== TCDM_05158 (Uncharacterized protein), Trypanosoma cruzi ==

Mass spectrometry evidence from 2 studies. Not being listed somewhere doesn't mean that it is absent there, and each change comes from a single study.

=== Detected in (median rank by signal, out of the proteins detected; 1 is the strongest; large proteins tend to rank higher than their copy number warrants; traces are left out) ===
* cultured cells: #2300 of 3700 (1 study)

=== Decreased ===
* Trypanosoma cruzi Sylvio X10 metacyclic trypomastigotes purified from culture vs Trypanosoma cruzi Sylvio X10 epimastigotes from axenic culture | metacyclic trypomastigotes vs epimastigotes | 1.3-fold (n=4)
* Trypanosoma cruzi Sylvio X10 amastigotes purified from infected H9-C2 cardiomyocyte cultures vs Trypanosoma cruzi Sylvio X10 epimastigotes from axenic culture | amastigotes vs epimastigotes | 2-fold (n=4)
* Trypanosoma cruzi Sylvio X10 cell culture-derived trypomastigotes from infected H9-C2 cardiomyocyte cultures vs Trypanosoma cruzi Sylvio X10 epimastigotes from axenic culture | cell-derived trypomastigotes vs epimastigotes | 2.1-fold (n=4)